## LOC542819 – Phenylalanine ammonia-lyase in Triticum aestivum

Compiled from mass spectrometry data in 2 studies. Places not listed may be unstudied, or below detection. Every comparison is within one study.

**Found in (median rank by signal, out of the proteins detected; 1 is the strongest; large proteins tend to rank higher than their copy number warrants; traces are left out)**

root — no. 1 of 6100 (1 study)
leaf — no. 2200 of 4100 (1 study)

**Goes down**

drought (20% PEG-6000, 8 days) vs control [leaves of hydroponically grown wheat seedlings (cultivar Leningradskaya 6)]: 1.5x (n=3)